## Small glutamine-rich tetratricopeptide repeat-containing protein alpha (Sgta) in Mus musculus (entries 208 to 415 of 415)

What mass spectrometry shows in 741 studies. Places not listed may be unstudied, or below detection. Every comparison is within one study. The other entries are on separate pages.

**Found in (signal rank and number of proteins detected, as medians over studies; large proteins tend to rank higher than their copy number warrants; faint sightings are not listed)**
* Paneth cells (Mus musculus with Salmonella enterica) | no. 1600 of 4600 (1 study)
* bone marrow-derived dendritic cells | no. 1300 of 2900 (2 studies, 1100 to 1500)
* peritoneal exudate cells | no. 1700 of 4700 (1 study)
* kidney | no. 1800 of 5500 (20 studies, middle half 1500 to 2100)
* colonic mucus | no. 950 of 1500 (1 study)
* MEF cells | no. 1800 of 5100 (1 study)
* natural killer cells | no. 1700 of 4600 (1 study)
* mixed forebrain culture | no. 1400 of 3300 (1 study)
* cancer-associated fibroblasts | no. 1800 of 5500 (1 study)
* Paneth cells | no. 1700 of 4600 (1 study)
* liver | no. 1800 of 5100 (74 studies, middle half 1400 to 2000)
* soleus muscle | no. 1700 of 4500 (6 studies, 1100 to 3300)
* circle of Willis | no. 1600 of 4000 (1 study)
* cochlea | no. 890 of 1300 (1 study)
* left atrium | no. 1800 of 5500 (1 study)
* MH22a cells | no. 2000 of 6300 (1 study)
* RAW264.7 cells (Mus musculus with Streptococcus suis) | no. 1300 of 2800 (1 study)
* KP-1 cells | no. 1500 of 3600 (1 study)
* right atrium | no. 1900 of 5500 (1 study)
* pelvis | no. 2000 of 6100 (1 study)
* back skin | no. 1500 of 3600 (1 study)
* AML cells | no. 1900 of 5600 (1 study)
* dorsal root ganglion macrophages | no. 1100 of 1900 (1 study)
* pancreas | no. 2200 of 7000 (3 studies, 1500 to 3600)
* kidney medullary cells | no. 1700 of 4200 (1 study)
* colon | no. 1500 of 3400 (11 studies, middle half 1200 to 1700)
* granulosa cells | no. 1500 of 3200 (1 study)
* quadriceps muscle | no. 1700 of 4000 (3 studies, 1100 to 1800)
* marginal zone B cells | no. 1800 of 4900 (1 study)
* splenic marginal zone B cells | no. 1800 of 4900 (1 study)
* cortical astrocytes | no. 1700 of 3900 (2 studies, 830 to 2500)
* hippocampal graft (Homo sapiens with Mus musculus) | no. 2300 of 7600 (1 study)
* cecum | no. 1800 of 4200 (1 study)
* alveolar type 2 cells | no. 1700 of 3700 (1 study)
* Th2 cells | no. 2300 of 7200 (2 studies, 1900 to 2700)
* bone marrow-derived dendritic cells (Mus musculus with Murine coronavirus) | no. 1400 of 2600 (1 study)
* glomerulus | no. 2000 of 5100 (4 studies, 1300 to 2600)
* synovial fluid cells | no. 1500 of 3100 (1 study)
* 1-cell embryo | no. 1400 of 2500 (1 study)
* primary neurons | no. 2000 of 5000 (2 studies, 510 to 3400)
* metaphase II oocytes | no. 1100 of 1600 (1 study)
* kidney cortex | no. 1100 of 1700 (1 study)
* T-cell blasts | no. 1800 of 4100 (1 study)
* motor cortex | no. 1300 of 2100 (1 study)
* brain endothelial cells | no. 1800 of 4300 (5 studies, 480 to 2000)
* colon epithelium (Mus musculus with Citrobacter rodentium) | no. 2200 of 6300 (1 study)
* B cells | no. 2200 of 6000 (3 studies, 2200 to 2400)
* bone marrow monocytes | no. 1800 of 4100 (1 study)
* RIL-175 cells | no. 1200 of 1900 (1 study)
* saliva | no. 1500 of 2700 (1 study)
* aorta | no. 1800 of 4000 (4 studies, 1300 to 2200)
* gastrocnemius muscle | no. 1800 of 3800 (4 studies, 1200 to 1900)
* C2C12 cells | no. 2300 of 6100 (2 studies, 550 to 4000)
* induced regulatory T cells | no. 1800 of 3800 (1 study)
* oocytes and preimplantation embryos | no. 1500 of 2600 (1 study)
* forepaw | no. 1700 of 3500 (1 study)
* hepatocytes | no. 2100 of 5300 (4 studies, 350 to 4200)
* bone marrow-derived macrophages (Mus musculus with Mycobacterium avium) | no. 1400 of 2100 (1 study)
* naive CD4+ T cells | no. 1600 of 3100 (1 study)
* late 1-cell embryo | no. 2200 of 5200 (2 studies, 1100 to 3300)
* medial prefrontal cortex | no. 1500 of 2400 (1 study)
* pulmonary artery smooth muscle cells | no. 1500 of 2200 (1 study)
* Purkinje cells | no. 1600 of 2600 (1 study)
* tibialis anterior muscle | no. 1400 of 2000 (1 study)
* visceral adipose tissue | no. 2500 of 6300 (2 studies, 1600 to 3400)
* activated T cells | no. 1500 of 2300 (1 study)
* alveolar macrophages | no. 2000 of 4000 (1 study)
* liver-recruited macrophages | no. 2200 of 4600 (1 study)
* calvaria | no. 2200 of 4600 (1 study)
* T cells | no. 2600 of 6100 (3 studies, 1300 to 3000)
* bone marrow neutrophils | no. 2100 of 3700 (2 studies, 1800 to 2300)
* Th17 cells | no. 2300 of 4600 (2 studies, 1800 to 2800)
* N9 microglia | no. 2700 of 6300 (1 study)
* distal colon | no. 2700 of 6000 (1 study)
* ileum | no. 2700 of 6100 (1 study)
* J774A.1 cells | no. 2700 of 5900 (1 study)
* forebrain excitatory neurons | no. 2400 of 4700 (1 study)
* pancreatic ductal adenocarcinoma xenograft (Homo sapiens with Mus musculus) | no. 1900 of 2800 (1 study)
* tendon | no. 2200 of 3600 (1 study)
* muscle-tendon junction | no. 2100 of 3400 (1 study)
* proximal colon | no. 2900 of 5900 (1 study)
* Y1 cells | no. 2200 of 3400 (1 study)
* sublingual gland | no. 2300 of 3900 (1 study)
* subcutaneous adipose tissue | no. 3000 of 6200 (2 studies, 1900 to 4200)
* spleen B cells | no. 3000 of 5900 (2 studies, 1800 to 4200)
* submandibular gland | no. 2400 of 3900 (1 study)
* small intestine epithelium | no. 2600 of 4200 (2 studies, 1700 to 3400)
* lung neutrophils | no. 2500 of 4000 (2 studies, 2400 to 2700)
* Hoxb8-derived neutrophils | no. 2600 of 3900 (1 study)
* liver endothelial cells | no. 2700 of 4100 (1 study)
* spinal cord macrophages | no. 4000 of 8400 (1 study)
* thoracic aorta | no. 4000 of 7900 (1 study)

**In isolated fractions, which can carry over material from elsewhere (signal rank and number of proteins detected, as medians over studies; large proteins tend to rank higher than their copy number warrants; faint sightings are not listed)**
* primary hepatocytes, culture medium | no. 140 of 2900 (1 study)
* cortical neuron neurites, neurites | no. 400 of 4500 (1 study)
* cortical neuron soma, soma | no. 580 of 5800 (1 study)
* MC38 cells, culture medium | no. 360 of 1800 (1 study)
* mesothelial cells, cytosol | no. 650 of 4200 (1 study)
* stem cells, chromatin | no. 720 of 4300 (1 study)
* hepatic stellate cells, cytosol | no. 630 of 3100 (1 study)
* small intestinal epithelial cells, cytosol | no. 790 of 4900 (1 study)
* cancer-associated fibroblasts, culture medium | no. 670 of 3400 (1 study)
* GT1-7 cells, mitochondria | no. 730 of 3400 (1 study)
* dental epithelium, nucleus | no. 560 of 2000 (1 study)
* pancreatic cancer cells, culture medium | no. 680 of 2800 (1 study)
* bone marrow, cytoplasm | no. 1100 of 7300 (1 study)
* MH-S cells, extracellular vesicles | no. 850 of 4300 (1 study)
* astrocytes, culture medium | no. 780 of 3400 (1 study)
* hippocampus, cytosol | no. 1200 of 7800 (1 study)
* cerebral cortex, cytosol | no. 1300 of 8200 (1 study)
* GT1-7 cells, light organelle pellet | no. 900 of 3500 (1 study)
* primary myoblasts, cytoplasm | no. 960 of 3800 (1 study)
* frontal cortex, synaptosomes | no. 880 of 3100 (1 study)
* gonadal white adipocytes, culture medium | no. 1300 of 6900 (1 study)
* embryonic stem cells, cytosol | no. 960 of 3300 (1 study)
* lung, nuclear extract | no. 1600 of 7400 (1 study)
* bone marrow neutrophils, neutrophil extracellular traps | no. 1300 of 4600 (1 study)
* hippocampus, synaptosomes | no. 1600 of 6600 (2 studies, 970 to 2200)
* brain microvessels, microvascular fragments | no. 1900 of 9100 (1 study)
* kidney, nuclear extract | no. 1800 of 7200 (1 study)
* cerebral cortex, synaptosomes | no. 2000 of 8100 (1 study)
* liver, cytoplasm | no. 1800 of 6600 (1 study)

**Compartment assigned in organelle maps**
* cytosol | liver, kidney, tibialis anterior muscle, E14TG2a cells

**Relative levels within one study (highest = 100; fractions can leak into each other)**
* thymus 100, spleen 38, lung 29, kidney 11
* gonadal adipose tissue 100, subcutaneous white adipose tissue 95, brain 75, heart 71, down to spleen 17
* fractions of neural stem cells: cytosol 100, whole 58, nucleus 8
* fractions of 4T1 cells: 2800 g pellet 100, large extracellular vesicles 86, blebbisomes 59, small extracellular vesicles 26, down to motile vesicles 17

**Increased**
* activated vs naive, in primary B cells from mouse lymph nodes: 1.7-fold (n=3)
* anti-IgM (40 h) vs naive, in B cells purified from lymph nodes of adult C57BL/6 mice: 2.1-fold (n=3)
* anti-IgM + anti-CD40 (40 h) vs naive, in B cells purified from lymph nodes of adult C57BL/6 mice: 1.9-fold (n=3)
* anti-IgM + anti-CD40 + IL-4 (40 h) vs naive, in B cells purified from lymph nodes of adult C57BL/6 mice: 1.8-fold (n=3)
* anti-IgM + IL-4 (40 h) vs naive, in B cells purified from lymph nodes of adult C57BL/6 mice: 1.7-fold (n=3)
* DSS colitis day 10 vs healthy, in decellularized extracellular matrix of colon from mice: 5.4-fold (n=5)
* DSS colitis day 38 vs healthy, in decellularized extracellular matrix of colon from mice: 2.7-fold (n=5)
* day 3 vs day 0 of reprogramming, CYLD-deficient, in mouse embryonic fibroblasts and early iPSC colonies during reprogramming with Yamanaka factors: 2.8-fold (n=3)
* postnatal day 15 vs day 10, in oocytes isolated from mouse ovaries: 1.7-fold (n=6)
* activated (CD11a-positive) vs control (CD11a-negative) CD4+ T cells, in wild-type mice, in flow-sorted splenic CD4+ T cells from Plasmodium chabaudi-infected mice at day 6 of infection: 2.2-fold (n=3)
* activated (CD11a-positive) vs control (CD11a-negative) CD4+ T cells, in P2rx7 knockout mice, in flow-sorted splenic CD4+ T cells from Plasmodium chabaudi-infected mice at day 6 of infection: 1.5-fold (n=3)
* cold (5 °C) vs thermoneutral (30 °C), 3 weeks, in subcutaneous white adipose tissue of male C57BL/6J mice: 1.6-fold (n=5)

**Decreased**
* angiotensin II infusion vs saline, in aorta segments of adult male Apoe-/- mice: 1.9-fold (n=48)
* leukemia with heterozygous mutant IL7R vs control pro/pre-B cells, in sorted CD45-intermediate B220-intermediate IgM-negative pro- and pre-B cell precursors from bone marrow of mice: 1.7-fold (n=3)
* 3 months vs 1 month old, wild type, in crude synaptic vesicle fraction from brains of mice: 1.5-fold (n=3)
* wild-type C. rodentium-attached cells (6 dpi) vs uninfected, in EpCAM+ colonic epithelial cells sorted from distal colon of C57BL/6 mice: 1.5-fold (n=3)
* CRM12 C. rodentium-attached cells (6 dpi) vs uninfected, in EpCAM+ colonic epithelial cells sorted from distal colon of C57BL/6 mice: 1.9-fold (n=3)
* C. rodentium-attached vs non-attached cells, wild-type infection at 6 dpi, in EpCAM+ colonic epithelial cells sorted from distal colon of C57BL/6 mice: 1.5-fold (n=3)
* C. rodentium-attached vs non-attached cells, CRM12 infection at 6 dpi, in EpCAM+ colonic epithelial cells sorted from distal colon of C57BL/6 mice: 1.6-fold (n=3)
* 8 weeks high-fat diet vs 8 weeks regular chow, in epididymal visceral white adipose tissue of mice: 2.2-fold (n=5)
* 4 weeks high-fat diet then 4 weeks chow vs 8 weeks regular chow, in epididymal visceral white adipose tissue of mice: 2.1-fold (n=5)
* day 4 neutrophils vs day 0 progenitors, control cells, in neutrophils differentiated from mouse Hoxb8 cells for 4 days vs mouse Hoxb8 cell-derived progenitors, before differentiation: 2.1-fold (n=3)
* 24 h 2D culture of primary hepatocytes vs whole liver, in primary hepatocytes isolated from liver of adult male C57BL/6NTac mice and 2D-cultured vs liver of adult male C57BL/6NTac mice: 3.2-fold (n=8)
* fluvastatin pre-treatment vs none, both LPS + IL-4 in normal medium, in splenic B cells from adult C57BL/6J mice: 1.6-fold (n=4)

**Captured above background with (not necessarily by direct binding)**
* 10 µM sterculic acid vs vehicle, no LPS, in streptavidin pull-downs of biotin-tetrazine clicked proteins from mouse DC2.4 dendritic cells: 4.6-fold (n=3)
* 10 µM sterculic acid vs vehicle, both after 100 ng/mL LPS for 24 h, in streptavidin pull-downs of biotin-tetrazine clicked proteins from mouse DC2.4 dendritic cells: 4.5-fold (n=3)
* FLAG-Eif4a2 PTC pull-down vs empty FLAG vector, in anti-FLAG pull-downs from Eif4a2-knockout mouse embryonic stem cells: 3.1-fold (n=3)
* Biotin-pd7SK pull-down vs scrambled Biotin-scr control, in streptavidin pull-downs with biotinylated RNA oligonucleotides from lysate of mouse NSC-34 cells: quantified only in 7SK pull-down (n=3)
* Anxa1-Cre APEX2 pull-down vs Cre-negative control, Lrrk2 G2019S vehicle, in streptavidin pull-downs of APEX2-biotinylated proteins from the striatum of adult mice with Anxa1-Cre-targeted dopamine axons: 7-fold (n=3)

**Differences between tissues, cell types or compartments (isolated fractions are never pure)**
* MoVes vs large EVs, in extracellular vesicles from mouse 4T1 breast cancer cells: 5.7-fold lower (n=3)
* brain capillary fraction vs whole brain lysate, in Mus musculus: 3.8-fold lower (n=4)
* isolated brain endothelial cells vs full brain tissue, in Mus musculus: 2.5-fold lower (n=4)
* GFP-positive interneurons vs GFP-negative cells, both from sham mice, in Mus musculus: 1.5-fold higher (n=6)
* GFP-positive interneurons vs GFP-negative cells, both sham, in Mus musculus: 1.9-fold higher (n=6)
* BFP-positive vs reporter-negative cells, in FACS-sorted cells from mouse embryonic stem cell-derived gastruloids: 1.6-fold lower (n=3)
* kidney vs brain, in Mus musculus: 1.7-fold lower (n=2)
* kidney vs liver, ZT4, in Mus musculus nuclear extract: 1.6-fold higher (n=3)
* kidney vs liver, ZT7, in Mus musculus nuclear extract: 2-fold higher (n=3)
* liver vs kidney, in Mus musculus: 1.4-fold lower (n=4)
* liver vs brain, in Mus musculus: 1.7-fold lower (n=2)
* lung vs kidney, in Mus musculus: 2.2-fold higher (n=3)
* lung vs liver, ZT7, in Mus musculus nuclear extract: 2.5-fold higher (n=3)
* nucleus vs whole cell input, in mouse neural stem cells: 7.4-fold lower (n=4)
* nucleus vs cytosol, in mouse neural stem cells: 13-fold lower (n=4)
* sorted mast cells vs total peritoneal exudate cells, in Mus musculus: 1.5-fold higher (n=6)
* outer nuclear layer vs photoreceptor segments, in control mice, in Mus musculus: 1.6-fold lower (n=6)
* exosomes vs parental cell lysate, in Mus musculus T-cell blasts: 2.8-fold higher (n=3)
* telencephalon vs cerebellum, in Mus musculus: 1.3-fold higher (n=4)
* thymus vs spleen, in Mus musculus: 2.3-fold higher (n=3)

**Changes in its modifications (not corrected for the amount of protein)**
* S303 phosphorylation (Q8BJU0): insulin (100 nM, 10 min) vs no insulin, in control cells, in mouse 3T3-L1 adipocytes differentiated in culture: 2.6-fold higher (n=6)
* S303 phosphorylation (Q8BJU0): insulin (100 nM, 10 min) vs no insulin, in MPQ-treated cells, in mouse 3T3-L1 adipocytes differentiated in culture: 2.8-fold higher (n=4)
* S303 phosphorylation (Q8BJU0): dexamethasone vs untreated, both unstimulated, in mouse 3T3-L1 adipocytes differentiated in culture: 3.5-fold higher (n=4)
* S303 phosphorylation (Q8BJU0): Fgfr2 lacking exon 18 vs full-length Fgfr2, in mouse NMuMG mammary epithelial cells stably expressing the indicated construct: 1.6-fold higher (n=4)
* S307 phosphorylation (Q8BJU0): insulin stimulation vs no insulin, both untreated, in 3T3-L1 adipocytes differentiated in culture from fibroblasts: 3.2-fold higher (n=4)
* S307 phosphorylation (Q8BJU0): insulin (100 nM, 10 min) vs no insulin, in control cells, in mouse 3T3-L1 adipocytes differentiated in culture: 7.4-fold higher (n=6)
* S307 phosphorylation (Q8BJU0): insulin (100 nM, 10 min) vs no insulin, in chronic insulin-treated cells, in mouse 3T3-L1 adipocytes differentiated in culture: 3-fold higher (n=4)
* S307 phosphorylation (Q8BJU0): insulin (100 nM, 10 min) vs no insulin, in dexamethasone-treated cells, in mouse 3T3-L1 adipocytes differentiated in culture: 4-fold higher (n=4)
* S307 phosphorylation (Q8BJU0): insulin (100 nM, 10 min) vs no insulin, in TNF-treated cells, in mouse 3T3-L1 adipocytes differentiated in culture: 4.8-fold higher (n=4); this study has 4 more such comparisons
* S307 phosphorylation (Q8BJU0): quizartinib (24 h) vs untreated, in mouse Ba/F3 cells expressing FLT3-ITD with the insertion in the juxtamembrane domain: 5.4-fold lower (n=4)
* S307 phosphorylation (Q8BJU0): quizartinib (24 h) vs untreated, in mouse Ba/F3 cells expressing FLT3-ITD with the insertion in the tyrosine kinase domain: 5.3-fold lower (n=4)
* S307 phosphorylation (Q8BJU0): HBSS starvation (1 h) vs fed DMEM, in ULK1-re-expressing cells, in ULK1/ULK2 double knockout mouse embryonic fibroblasts: 3-fold lower (n=5)
* S307 phosphorylation (Q8BJU0): 30 min of epiblast-like cell induction vs untreated, in mouse embryonic stem cells (E14TG2a) differentiated towards epiblast-like cells: 2.7-fold higher (n=4)
* S307 phosphorylation (Q8BJU0): 72 h of epiblast-like cell induction vs untreated, in mouse embryonic stem cells (E14TG2a) differentiated towards epiblast-like cells: 2.7-fold higher (n=4)
* S307 phosphorylation (Q8BJU0): 4OHT induction of cRAF-ErT2 (2 h) vs non-induced, both with DMSO, in Erk1-knockout, Erk2-null mouse embryonic stem cells expressing analogue-sensitive Erk2 Q103A and inducible cRAF-ErT2: 2.2-fold higher (n=3)
* S307 phosphorylation (Q8BJU0): pilocarpine-induced status epilepticus vs mock treatment, both 24 h after, diazepam given to both, in hippocampus of adult male C57BL/6N mice: 1.4-fold higher (n=4)
* S307 phosphorylation (Q8BJU0): long-acting glucagon analogue vs vehicle, chow diet, in liver of mice: 5-fold higher (n=4)
* S307 phosphorylation (Q8BJU0): Fgfr2 lacking exon 18 overexpression vs GFP, in mouse NMuMG mammary epithelial cells stably expressing the indicated construct: 1.8-fold higher (n=4)
* S307 phosphorylation (Q8BJU0): Fgfr2 lacking exon 18 vs full-length Fgfr2, in mouse NMuMG mammary epithelial cells stably expressing the indicated construct: 1.7-fold higher (n=4)
* S309 phosphorylation (Q8BJU0): dexamethasone vs untreated, both unstimulated, in mouse 3T3-L1 adipocytes differentiated in culture: 4.6-fold higher (n=4)
* S309 phosphorylation (Q8BJU0): Ybx1 shRNA knockdown vs non-targeting shRNA, in mouse Ba/F3 pro-B cells expressing JAK2 V617F: 7.8-fold higher (n=4)
* S309 phosphorylation (Q8BJU0): 4OHT induction of cRAF-ErT2 (2 h) vs non-induced, both with DMSO, in Erk1-knockout, Erk2-null mouse embryonic stem cells expressing analogue-sensitive Erk2 Q103A and inducible cRAF-ErT2: 1.9-fold higher (n=3)
* S89 phosphorylation (Q8BJU0): 450 mOsm/l medium vs 350 mOsm/l control, both at 37 °C, in quiescent primary lung fibroblasts from mice, grown to confluence in culture: 1.5-fold higher (n=2)
* S89 phosphorylation (Q8BJU0): 32 °C vs 37 °C, both in 350 mOsm/l medium, in quiescent primary lung fibroblasts from mice, grown to confluence in culture: 1.7-fold lower (n=2)
* T305 phosphorylation (Q8BJU0): dexamethasone vs untreated, both insulin-stimulated, in mouse 3T3-L1 adipocytes differentiated in culture: 2.7-fold higher (n=4)
* T305 phosphorylation (Q8BJU0): dexamethasone vs untreated, both unstimulated, in mouse 3T3-L1 adipocytes differentiated in culture: 3.6-fold higher (n=4)
* T305 phosphorylation (Q8BJU0): HBSS starvation (1 h) vs fed DMEM, in ULK1-re-expressing cells, in ULK1/ULK2 double knockout mouse embryonic fibroblasts: 1.7-fold higher (n=5)
* T305 phosphorylation (Q8BJU0): compound 258 (2 h) vs vehicle (2 h), in muscle bundles of mice: 3.7-fold higher (n=5)
* T305 phosphorylation (Q8BJU0): Fgfr2 lacking exon 18 overexpression vs GFP, in mouse NMuMG mammary epithelial cells stably expressing the indicated construct: 1.6-fold lower (n=4)
* T82 phosphorylation (Q8BJU0): dexamethasone vs untreated, both insulin-stimulated, in mouse 3T3-L1 adipocytes differentiated in culture: 1.8-fold higher (n=4)
* T82 phosphorylation (Q8BJU0): dexamethasone vs untreated, both unstimulated, in mouse 3T3-L1 adipocytes differentiated in culture: 2.1-fold higher (n=4)
* T82 phosphorylation (Q8BJU0): quizartinib (24 h) vs untreated, in mouse Ba/F3 cells expressing FLT3-ITD with the insertion in the juxtamembrane domain: 2-fold higher (n=4)
* T82 phosphorylation (Q8BJU0): 32 °C vs 37 °C, both in 350 mOsm/l medium, in quiescent primary lung fibroblasts from mice, grown to confluence in culture: 1.6-fold lower (n=2)